# THYN1 Thymocyte nuclear protein 1, Chlorocebus sabaeus

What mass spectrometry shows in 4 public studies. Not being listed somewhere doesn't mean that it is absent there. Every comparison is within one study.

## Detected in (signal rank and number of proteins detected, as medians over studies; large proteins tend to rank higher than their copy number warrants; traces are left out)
  Vero E6 cells	no. 1500 of 5100 (2 studies, 440 to 2500)
  Vero E6 cells (Chlorocebus sabaeus with Severe acute respiratory syndrome coronavirus 2)	no. 2000 of 4400 (3 studies, 400 to 2300)
  COS-7 cells	no. 4600 of 7900 (1 study)